Arabidopsis thaliana RPS25B (Small ribosomal subunit protein eS25y) [Q9SIK2]

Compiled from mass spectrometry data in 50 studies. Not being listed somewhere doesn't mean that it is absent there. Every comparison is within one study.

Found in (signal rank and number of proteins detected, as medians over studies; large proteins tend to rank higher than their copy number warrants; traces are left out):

mature pollen; #70 of 3700 (1 study)
embryo; #76 of 1900 (1 study)
rosette; #120 of 3800 (3 studies, 90 to 1200)
cell suspension culture; #290 of 4800 (1 study)
cultured cells; #390 of 3500 (3 studies, 160 to 590)
whole plant; #630 of 4500 (4 studies, 280 to 910)
seed; #830 of 7800 (1 study)
root; #790 of 6600 (5 studies, 590 to 2000)
seedling (Arabidopsis thaliana with Actinacidiphila bryophytorum); #550 of 2400 (1 study)
seedling (Arabidopsis thaliana with Actinacidiphila cocklensis); #650 of 2400 (1 study)
shoot; #1100 of 4400 (5 studies, 230 to 2000)
leaf; #1000 of 2500 (7 studies, 410 to 1400)
seedling; #1400 of 4200 (16 studies, middle half 750 to 2000)

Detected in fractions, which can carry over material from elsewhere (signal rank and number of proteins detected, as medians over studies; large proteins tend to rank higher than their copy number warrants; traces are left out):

leaf, thylakoid membranes; #240 of 2000 (1 study)
chloroplasts; #320 of 3700 (1 study)
root, plasma membrane; #380 of 4800 (1 study)
leaf, cell wall; #310 of 2300 (1 study)
leaf, membranes; #780 of 2600 (1 study)

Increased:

phosphate vs phosphate-starved, in Arabidopsis thaliana suspension cell cultures: 1.7x (n=4)
phosphate vs phosphite, in Arabidopsis thaliana suspension cell cultures: 1.5x (n=4)
72 h white light vs 0 h (etiolated), in whole seedlings of Arabidopsis thaliana Col-0 grown 3 days in the dark: 2.2x (n=3)
96 h white light vs 0 h (etiolated), in whole seedlings of Arabidopsis thaliana Col-0 grown 3 days in the dark: 2.8x (n=3)
lincomycin vs untreated, in Col-0, in 6-day-old Arabidopsis thaliana Col-0 seedlings: 1.7x (n=3)

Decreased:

simultaneous copper and iron deficiency vs control, in rosette leaves of hydroponically grown Arabidopsis thaliana Col-0 plants: 2.6x (n=4)
150 mM NaCl for 2 days vs untreated, in Col-0, in seedlings of Arabidopsis thaliana Col-0: 4.4x (n=3)
nitrogen starvation vs control with nitrogen, in atg7 knockout, in Arabidopsis thaliana plants: 1.5x (n=4)

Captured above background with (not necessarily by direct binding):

UV crosslinked vs non-crosslinked oligo(dT) capture, in oligo(dT) RNA interactome capture pull-downs from leaves of mature Arabidopsis thaliana Col-0 plants: 2.1x (n=4)
RPL18 pull-down vs Col-0 control, in immunoprecipitates from total extracts of Arabidopsis thaliana seedlings: quantified only in RPL18 IP (n=2)
RPL18 pull-down vs Col-0 control, in immunoprecipitates from mitochondria-enriched fractions of Arabidopsis thaliana seedlings: quantified only in RPL18 IP (n=2)
AP-3β-GFP pull-down vs GFP alone, in anti-GFP pull-downs from 7-day-old Arabidopsis thaliana seedlings expressing AP-3β-GFP vs anti-GFP pull-downs from 7-day-old Arabidopsis thaliana seedlings expressing GFP: quantified only in AP-3β-GFP (n=2)
TML-AP-2μ-linker-GFP pull-down vs Col-0 control pull-down, in anti-GFP pull-downs from 5-day-old Arabidopsis thaliana seedlings: quantified only in TML-AP2u-linker-GFP bait (n=3)